Eml6 EMAP like 6 in Rattus norvegicus [D3ZQR6]

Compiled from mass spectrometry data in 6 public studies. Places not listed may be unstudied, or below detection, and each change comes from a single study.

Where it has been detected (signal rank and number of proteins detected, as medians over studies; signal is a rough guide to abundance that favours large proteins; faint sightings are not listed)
* INS-1E cells  #3200 of 10000 (1 study)
* neurointermediate lobe of pituitary  #2800 of 7000 (1 study)
* frontal cortex  #3500 of 6700 (1 study)
* nucleus accumbens  #3400 of 5900 (2 studies, 3000 to 3800)
* cultured neuronal cells  #3700 of 6300 (1 study)

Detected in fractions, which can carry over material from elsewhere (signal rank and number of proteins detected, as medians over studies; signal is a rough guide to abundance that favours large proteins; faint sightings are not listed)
* INS-1E cells, membranes  #2300 of 9300 (1 study)